# Flavobacterium johnsoniae Phenylalanine--tRNA ligase beta subunit (pheT)

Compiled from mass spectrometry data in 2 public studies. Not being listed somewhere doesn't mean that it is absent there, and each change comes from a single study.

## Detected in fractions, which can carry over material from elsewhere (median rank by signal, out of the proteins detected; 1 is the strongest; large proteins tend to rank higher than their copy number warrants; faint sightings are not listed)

* cultured cells, soluble fraction | no. 31 of 2400 (1 study)
* cultured cells, membranes | no. 140 of 1700 (2 studies, 100 to 180)
* cultured cells, culture medium | no. 150 of 1200 (1 study)